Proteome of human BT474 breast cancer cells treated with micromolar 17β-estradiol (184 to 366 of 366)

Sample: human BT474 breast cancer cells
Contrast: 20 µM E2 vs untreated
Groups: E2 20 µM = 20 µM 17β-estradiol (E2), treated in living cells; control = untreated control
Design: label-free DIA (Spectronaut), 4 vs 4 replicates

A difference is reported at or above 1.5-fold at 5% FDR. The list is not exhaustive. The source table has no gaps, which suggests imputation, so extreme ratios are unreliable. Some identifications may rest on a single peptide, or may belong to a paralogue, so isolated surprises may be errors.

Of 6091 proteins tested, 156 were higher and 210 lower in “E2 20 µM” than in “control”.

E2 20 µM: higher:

| symbol | accession | name | factor | replicates agreeing | q |
| --- | --- | --- | --- | --- | --- |
| LRRC58 | Q96CX6 | Leucine-rich repeat-containing protein 58 | 1.8× | 4/4 | 0.0002 |
| TMT1A | Q9H8H3 | Thiol S-methyltransferase TMT1A | 1.8× | 4/4 | 0.003 |
| ACSL3 | O95573 | Fatty acid CoA ligase Acsl3 | 1.8× | 4/4 | 0.0009 |
| SEPTIN6 | Q14141 | Septin-6 | 1.8× | 4/4 | 0.0002 |
| TSC22D1 | Q15714 | TSC22 domain family protein 1 | 1.8× | 4/4 | 1e-05 |
| SCPEP1 | Q9HB40 | Retinoid-inducible serine carboxypeptidase | 1.8× | 4/4 | 6e-05 |
| DOP1B | Q9Y3R5 | Protein DOP1B | 1.8× | 4/4 | 0.0003 |
| IDH1 | O75874 | Isocitrate dehydrogenase [NADP] cytoplasmic | 1.8× | 4/4 | 3e-05 |
| SORD | Q00796 | Sorbitol dehydrogenase | 1.7× | 4/4 | 1e-05 |
| PGGT1B | P53609 | Geranylgeranyl transferase type-1 subunit beta | 1.7× | 4/4 | 0.004 |
| AACS | Q86V21 | Acetoacetyl-CoA synthetase | 1.7× | 4/4 | 0.0003 |
| CDKN1B | P46527 | Cyclin-dependent kinase inhibitor 1B | 1.7× | 4/4 | 0.01 |
| SH3BGRL | O75368 | Adapter SH3BGRL | 1.7× | 4/4 | 2e-05 |
| ACSS2 | Q9NR19 | Acetyl-coenzyme A synthetase, cytoplasmic | 1.7× | 4/4 | 2e-05 |
| BLVRB | P30043 | Flavin reductase (NADPH) | 1.7× | 4/4 | 6e-06 |
| KALRN | O60229 | Kalirin | 1.7× | 4/4 | 0.05 |
| SULT1A3/SULT1A4 | P0DMM9 | Sulfotransferase 1A3 | 1.7× | 4/4 | 0.01 |
| GRN | P28799 | Progranulin | 1.7× | 4/4 | 0.01 |
| MVD | P53602 | Diphosphomevalonate decarboxylase | 1.7× | 4/4 | 1e-05 |
| TSC22D2 | O75157 | TSC22 domain family protein 2 | 1.7× | 4/4 | 0.001 |
| PKIB | Q9C010 | cAMP-dependent protein kinase inhibitor beta | 1.7× | 4/4 | 0.005 |
| QPRT | Q15274 | Nicotinate-nucleotide pyrophosphorylase [carboxylating] | 1.7× | 4/4 | 0.0001 |
| PIR | O00625 | Pirin | 1.7× | 4/4 | 1e-05 |
| SULT2B1 | O00204 | Sulfotransferase 2B1 | 1.7× | 4/4 | 5e-05 |
| SIL1 | Q9H173 | Nucleotide exchange factor SIL1 | 1.7× | 4/4 | 0.01 |
| CRAT | P43155 | Carnitine O-acetyltransferase | 1.7× | 4/4 | 4e-05 |
| P4HB | P07237 | Protein disulfide-isomerase | 1.7× | 4/4 | 5e-05 |
| LIPA | P38571 | Lysosomal acid lipase/cholesteryl ester hydrolase | 1.6× | 4/4 | 0.0003 |
| NAMPT | P43490 | Nicotinamide phosphoribosyltransferase | 1.6× | 4/4 | 5e-06 |
| ACSM3 | Q53FZ2 | Acyl-coenzyme A synthetase ACSM3, mitochondrial | 1.6× | 4/4 | 0.01 |
| VAMP8 | Q9BV40 | Vesicle-associated membrane protein 8 | 1.6× | 4/4 | 0.0008 |
| MICALL2 | Q8IY33 | MICAL-like protein 2 | 1.6× | 4/4 | 0.004 |
| BHLHA15 | Q7RTS1 | Class A basic helix-loop-helix protein 15 | 1.6× | 4/4 | 0.002 |
| ATXN3 | P54252 | Ataxin-3 | 1.6× | 4/4 | 0.03 |
| MAN2B2 | Q9Y2E5 | Epididymis-specific alpha-mannosidase | 1.6× | 4/4 | 0.02 |
| GDAP2 | Q9NXN4 | Ganglioside-induced differentiation-associated protein 2 | 1.6× | 4/4 | 0.0008 |
| PELO | Q9BRX2 | Protein pelota homolog | 1.6× | 4/4 | 0.02 |
| NAPG | Q99747 | Gamma-soluble NSF attachment protein | 1.6× | 4/4 | 0.0008 |
| JAKMIP2 | Q96AA8 | Janus kinase and microtubule-interacting protein 2 | 1.6× | 4/4 | 0.0009 |
| SEC24D | O94855 | Protein transport protein Sec24D | 1.6× | 4/4 | 0.0002 |
| CAPN2 | P17655 | Calpain-2 catalytic subunit | 1.6× | 4/4 | 9e-05 |
| DHRS7 | Q9Y394 | Dehydrogenase/reductase SDR family member 7 | 1.6× | 4/4 | 0.004 |
| HSPA5 | P11021 | Endoplasmic reticulum chaperone BiP | 1.6× | 4/4 | 4e-05 |
| CCND3 | P30281 | G1/S-specific cyclin-D3 | 1.6× | 4/4 | 0.03 |
| GBP2 | P32456 | Guanylate-binding protein 2 | 1.6× | 4/4 | 0.01 |
| PANK3 | Q9H999 | Pantothenate kinase 3 | 1.6× | 4/4 | 0.0005 |
| ALDOC | P09972 | Fructose-bisphosphate aldolase C | 1.6× | 4/4 | 9e-05 |
| PPIF | P30405 | Peptidyl-prolyl cis-trans isomerase F, mitochondrial | 1.6× | 4/4 | 0.05 |
| HIP1 | O00291 | Huntingtin-interacting protein 1 | 1.5× | 4/4 | 0.03 |
| CST3 | P01034 | Cystatin-C | 1.5× | 4/4 | 0.0002 |
| SH3PXD2B | A1X283 | SH3 and PX domain-containing protein 2B | 1.5× | 4/4 | 0.003 |
| SDF2L1 | Q9HCN8 | Stromal cell-derived factor 2-like protein 1 | 1.5× | 4/4 | 0.003 |
| ELOVL1 | Q9BW60 | Very long chain fatty acid elongase 1 | 1.5× | 4/4 | 0.03 |
| CTSD | P07339 | Cathepsin D | 1.5× | 4/4 | 0.0001 |
| ASS1 | P00966 | Argininosuccinate synthase | 1.5× | 4/4 | 0.02 |
| JOSD2 | Q8TAC2 | Josephin-2 | 1.5× | 4/4 | 0.03 |
| FBRSL1 | Q9HCM7 | Fibrosin-1-like protein | 1.5× | 4/4 | 0.01 |
| PLD3 | Q8IV08 | 5'-3' exonuclease PLD3 | 1.5× | 4/4 | 7e-05 |
| MCL1 | Q07820 | Induced myeloid leukemia cell differentiation protein Mcl-1 | 1.5× | 4/4 | 0.01 |
| LSS | P48449 | Lanosterol synthase | 1.5× | 4/4 | 0.006 |
| CHMP2A | O43633 | Charged multivesicular body protein 2a | 1.5× | 4/4 | 0.0003 |
| RAB4A | P20338 | Ras-related protein Rab-4A | 1.5× | 4/4 | 0.003 |
| STOM | P27105 | Stomatin | 1.5× | 4/4 | 0.02 |
| AK4 | P27144 | Adenylate kinase 4, mitochondrial | 1.5× | 4/4 | 0.0002 |
| NPLOC4 | Q8TAT6 | Nuclear protein localization protein 4 homolog | 1.5× | 4/4 | 5e-05 |

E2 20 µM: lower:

| gene name | accession | protein name | factor | replicates agreeing | q |
| --- | --- | --- | --- | --- | --- |
| GINS4 | Q9BRT9 | DNA replication complex GINS protein SLD5 | 2× | 4/4 | 0.002 |
| APOBEC3B | Q9UH17 | DNA dC->dU-editing enzyme APOBEC-3B | 2× | 4/4 | 0.02 |
| PRIM1 | P49642 | DNA primase small subunit | 2× | 4/4 | 0.0006 |
| MBD3 | O95983 | Methyl-CpG-binding domain protein 3 | 2× | 4/4 | 0.0001 |
| CDK1 | P06493 | Cyclin-dependent kinase 1 | 2× | 4/4 | 4e-06 |
| FAM111B | Q6SJ93 | Serine protease FAM111B | 2× | 4/4 | 0.002 |
| SH3RF1 | Q7Z6J0 | E3 ubiquitin-protein ligase SH3RF1 | 2× | 4/4 | 0.03 |
| POGK | Q9P215 | Pogo transposable element with KRAB domain | 2× | 4/4 | 0.02 |
| KIFC3 | Q9BVG8 | Kinesin-like protein KIFC3 | 2× | 4/4 | 0.01 |
| PALLD | Q8WX93 | Palladin | 1.9× | 4/4 | 1e-05 |
| DTL | Q9NZJ0 | Denticleless protein homolog | 1.9× | 4/4 | 0.05 |
| ARMC9 | Q7Z3E5 | LisH domain-containing protein ARMC9 | 1.9× | 4/4 | 0.02 |
| TCN1 | P20061 | Transcobalamin-1 | 1.9× | 4/4 | 0.0006 |
| KNSTRN | Q9Y448 | Small kinetochore-associated protein | 1.9× | 4/4 | 0.02 |
| SLC44A1 | Q8WWI5 | Choline transporter-like protein 1 | 1.9× | 4/4 | 0.002 |
| NRK | Q7Z2Y5 | Nik-related protein kinase | 1.9× | 4/4 | 0.008 |
| NBR1 | Q14596 | Next to BRCA1 gene 1 protein | 1.9× | 4/4 | 0.05 |
| ICMT | O60725 | Protein-S-isoprenylcysteine O-methyltransferase | 1.9× | 4/4 | 0.02 |
| KBTBD7 | Q8WVZ9 | Kelch repeat and BTB domain-containing protein 7 | 1.8× | 4/4 | 0.003 |
| PODXL | O00592 | Podocalyxin | 1.8× | 4/4 | 0.001 |
| GINS3 | Q9BRX5 | DNA replication complex GINS protein PSF3 | 1.8× | 4/4 | 0.04 |
| S100A4 | P26447 | Protein S100-A4 | 1.8× | 4/4 | 0.0001 |
| DENND1A | Q8TEH3 | DENN domain-containing protein 1A | 1.8× | 4/4 | 0.03 |
| ZBED1 | O96006 | E3 SUMO-protein ligase ZBED1 | 1.8× | 4/4 | 0.006 |
| NCAPD3 | P42695 | Condensin-2 complex subunit D3 | 1.8× | 4/4 | 8e-05 |
| RAD51C | O43502 | DNA repair protein RAD51 homolog 3 | 1.8× | 4/4 | 0.006 |
| ZNF688 | P0C7X2 | Zinc finger protein 688 | 1.8× | 4/4 | 0.01 |
| MTSS2 | Q765P7 | Protein MTSS 2 | 1.8× | 4/4 | 0.005 |
| BCL7A | Q4VC05 | B-cell CLL/lymphoma 7 protein family member A | 1.8× | 4/4 | 0.008 |
| TADA1 | Q96BN2 | Transcriptional adapter 1 | 1.8× | 4/4 | 0.01 |
| VRK3 | Q8IV63 | Serine/threonine-protein kinase VRK3 | 1.8× | 4/4 | 0.03 |
| MCM3 | P25205 | DNA replication licensing factor MCM3 | 1.8× | 4/4 | 1e-05 |
| MCM6 | Q14566 | DNA replication licensing factor MCM6 | 1.8× | 4/4 | 0.0001 |
| ARID2 | Q68CP9 | AT-rich interactive domain-containing protein 2 | 1.8× | 4/4 | 0.02 |
| UNG | P13051 | Uracil-DNA glycosylase | 1.8× | 4/4 | 0.0003 |
| METAP2 | P50579 | Methionine aminopeptidase 2 | 1.8× | 4/4 | 0.0003 |
| KCTD15 | Q96SI1 | BTB/POZ domain-containing protein KCTD15 | 1.8× | 4/4 | 0.0007 |
| PTK7 | Q13308 | Inactive tyrosine-protein kinase 7 | 1.8× | 4/4 | 0.0001 |
| DSN1 | Q9H410 | Kinetochore-associated protein DSN1 homolog | 1.8× | 4/4 | 0.001 |
| POLD1 | P28340 | DNA polymerase delta catalytic subunit | 1.8× | 4/4 | 4e-05 |
| MASTL | Q96GX5 | Serine/threonine-protein kinase greatwall | 1.7× | 4/4 | 0.007 |
| UNC13D | Q70J99 | Protein unc-13 homolog D | 1.7× | 4/4 | 0.009 |
| TASOR2 | Q5VWN6 | Protein TASOR 2 | 1.7× | 4/4 | 0.04 |
| XRCC3 | O43542 | DNA repair protein XRCC3 | 1.7× | 4/4 | 0.02 |
| PLEKHG4B | Q96PX9 | Pleckstrin homology domain-containing family G member 4B | 1.7× | 4/4 | 0.0003 |
| AS3MT | Q9HBK9 | Arsenite methyltransferase | 1.7× | 4/4 | 0.003 |
| POLE4 | Q9NR33 | DNA polymerase epsilon subunit 4 | 1.7× | 4/4 | 0.0004 |
| MCM4 | P33991 | DNA replication licensing factor MCM4 | 1.7× | 4/4 | 3e-06 |
| LMO4 | P61968 | LIM domain transcription factor LMO4 | 1.7× | 4/4 | 0.004 |
| MCM2 | P49736 | DNA replication licensing factor MCM2 | 1.7× | 4/4 | 0.0001 |
| POLD2 | P49005 | DNA polymerase delta subunit 2 | 1.7× | 4/4 | 5e-05 |
| COL12A1 | Q99715 | Collagen alpha-1(XII) chain | 1.7× | 4/4 | 0.008 |
| PCNT | O95613 | Pericentrin | 1.7× | 4/4 | 0.03 |
| SAPCD2 | Q86UD0 | Suppressor APC domain-containing protein 2 | 1.7× | 4/4 | 0.001 |
| HLTF | Q14527 | Helicase-like transcription factor | 1.7× | 4/4 | 0.0005 |
| RFC5 | P40937 | Replication factor C subunit 5 | 1.7× | 4/4 | 0.0003 |
| LMCD1 | Q9NZU5 | LIM and cysteine-rich domains protein 1 | 1.7× | 4/4 | 0.007 |
| GINS1 | Q14691 | DNA replication complex GINS protein PSF1 | 1.7× | 4/4 | 0.003 |
| MCM5 | P33992 | DNA replication licensing factor MCM5 | 1.7× | 4/4 | 6e-05 |
| MYO16 | Q9Y6X6 | Unconventional myosin-XVI | 1.7× | 4/4 | 0.003 |
| TACC3 | Q9Y6A5 | Transforming acidic coiled-coil-containing protein 3 | 1.7× | 4/4 | 1e-05 |
| SMC4 | Q9NTJ3 | Structural maintenance of chromosomes protein 4 | 1.7× | 4/4 | 1e-05 |
| ABI2 | Q9NYB9 | Abl interactor 2 | 1.7× | 4/4 | 0.01 |
| NECTIN1 | Q15223 | Nectin-1 | 1.7× | 4/4 | 0.0008 |
| FANCI | Q9NVI1 | Fanconi anemia group I protein | 1.7× | 4/4 | 0.0008 |
| CDK2 | P24941 | Cyclin-dependent kinase 2 | 1.7× | 4/4 | 1e-05 |
| RFC3 | P40938 | Replication factor C subunit 3 | 1.7× | 4/4 | 9e-05 |
| TRIP13 | Q15645 | Pachytene checkpoint protein 2 homolog | 1.7× | 4/4 | 6e-05 |
| GPX4 | P36969 | Phospholipid hydroperoxide glutathione peroxidase GPX4 | 1.7× | 4/4 | 6e-05 |
| ARHGEF40 | Q8TER5 | Rho guanine nucleotide exchange factor 40 | 1.7× | 4/4 | 0.03 |
| RBM15B | Q8NDT2 | Putative RNA-binding protein 15B | 1.7× | 4/4 | 0.02 |
| DDB2 | Q92466 | DNA damage-binding protein 2 | 1.7× | 4/4 | 0.001 |
| KIF4A | O95239 | Chromosome-associated kinesin KIF4A | 1.6× | 4/4 | 0.0001 |
| NUDT4B | A0A024RBG1 | Diphosphoinositol polyphosphate phosphohydrolase NUDT4B | 1.6× | 4/4 | 0.002 |
| TOE1 | Q96GM8 | Target of EGR1 protein 1 | 1.6× | 4/4 | 0.02 |
| CASP2 | P42575 | Caspase-2 | 1.6× | 4/4 | 0.002 |
| CIT | O14578 | Citron Rho-interacting kinase | 1.6× | 4/4 | 0.01 |
| NDE1 | Q9NXR1 | Nuclear distribution protein nudE homolog 1 | 1.6× | 4/4 | 0.03 |
| IQGAP3 | Q86VI3 | Ras GTPase-activating-like protein IQGAP3 | 1.6× | 4/4 | 0.001 |
| NEIL2 | Q969S2 | Endonuclease 8-like 2 | 1.6× | 4/4 | 0.01 |
| ERF | P50548 | ETS domain-containing transcription factor ERF | 1.6× | 4/4 | 0.02 |
| PHF10 | Q8WUB8 | PHD finger protein 10 | 1.6× | 4/4 | 0.02 |
| BNIP2 | Q12982 | BCL2/adenovirus E1B 19 kDa protein-interacting protein 2 | 1.6× | 4/4 | 0.01 |
| WRN | Q14191 | Bifunctional 3'-5' exonuclease/ATP-dependent helicase WRN | 1.6× | 4/4 | 0.02 |
| SLC12A2 | P55011 | Solute carrier family 12 member 2 | 1.6× | 4/4 | 5e-05 |
| SMARCD1 | Q96GM5 | SWI/SNF-related matrix-associated actin-dependent regulator of chromatin subfamily D member 1 | 1.6× | 4/4 | 0.03 |
| CMTR2 | Q8IYT2 | Cap-specific mRNA (nucleoside-2'-O-)-methyltransferase 2 | 1.6× | 4/4 | 0.03 |
| ZWILCH | Q9H900 | Protein zwilch homolog | 1.6× | 4/4 | 0.0003 |
| SOX15 | O60248 | Transcription factor SOX-15 | 1.6× | 4/4 | 0.01 |
| ZNF732/ZNF141 | B4DXR9 | Zinc finger protein 732 | 1.6× | 4/4 | 0.01 |
| TRPS1 | Q9UHF7 | Zinc finger transcription factor Trps1 | 1.6× | 4/4 | 0.0004 |
| RFC4 | P35249 | Replication factor C subunit 4 | 1.6× | 4/4 | 4e-05 |
| USP13 | Q92995 | Ubiquitin carboxyl-terminal hydrolase 13 | 1.6× | 4/4 | 0.002 |
| TOP3A | Q13472 | DNA topoisomerase 3-alpha | 1.6× | 4/4 | 0.0006 |
| ICOSLG | O75144 | ICOS ligand | 1.6× | 4/4 | 0.004 |
| DROSHA | Q9NRR4 | Ribonuclease 3 | 1.6× | 4/4 | 0.02 |
| NCAPG | Q9BPX3 | Condensin complex subunit 3 | 1.6× | 4/4 | 0.0001 |
| PDK2 | Q15119 | [Pyruvate dehydrogenase (acetyl-transferring)] kinase isozyme 2, mitochondrial | 1.6× | 4/4 | 0.004 |
| ZMYM3 | Q14202 | Zinc finger MYM-type protein 3 | 1.6× | 4/4 | 0.01 |
| PATZ1 | Q9HBE1 | POZ-, AT hook-, and zinc finger-containing protein 1 | 1.6× | 4/4 | 0.0001 |
| WRAP73 | Q9P2S5 | WD repeat-containing protein WRAP73 | 1.6× | 4/4 | 0.02 |
| TSPAN13 | O95857 | Tetraspanin-13 | 1.6× | 4/4 | 0.0005 |
| CDKN2A/CDKN2B | P42771 | Cyclin-dependent kinase inhibitor 2A | 1.6× | 4/4 | 0.02 |
| ANXA1 | P04083 | Annexin A1 | 1.5× | 4/4 | 0.0002 |
| RNASEH2A | O75792 | Ribonuclease H2 subunit A | 1.5× | 4/4 | 0.0002 |
| POLE3 | Q9NRF9 | DNA polymerase epsilon subunit 3 | 1.5× | 4/4 | 0.002 |
| RRAS2 | P62070 | Ras-related protein R-Ras2 | 1.5× | 4/4 | 0.003 |
| POLD3 | Q15054 | DNA polymerase delta subunit 3 | 1.5× | 4/4 | 0.03 |
| IGFBP4 | P22692 | Insulin-like growth factor-binding protein 4 | 1.5× | 4/4 | 0.01 |
| CHML | P26374 | Rab proteins geranylgeranyltransferase component A 2 | 1.5× | 4/4 | 0.02 |
| ACBD6 | Q9BR61 | Acyl-CoA-binding domain-containing protein 6 | 1.5× | 4/4 | 0.002 |
| OXR1 | Q8N573 | Oxidation resistance protein 1 | 1.5× | 4/4 | 0.002 |
| CLNS1A | P54105 | Methylosome subunit pICln | 1.5× | 4/4 | 0.03 |
| CHAF1B | Q13112 | Chromatin assembly factor 1 subunit B | 1.5× | 4/4 | 0.003 |
| PBX1 | P40424 | Pre-B-cell leukemia transcription factor 1 | 1.5× | 4/4 | 0.02 |
| RRM1 | P23921 | Ribonucleoside-diphosphate reductase large subunit | 1.5× | 4/4 | 0.0001 |
| RFC2 | P35250 | Replication factor C subunit 2 | 1.5× | 4/4 | 0.0003 |
| XRCC4 | Q13426 | DNA repair protein XRCC4 | 1.5× | 4/4 | 0.02 |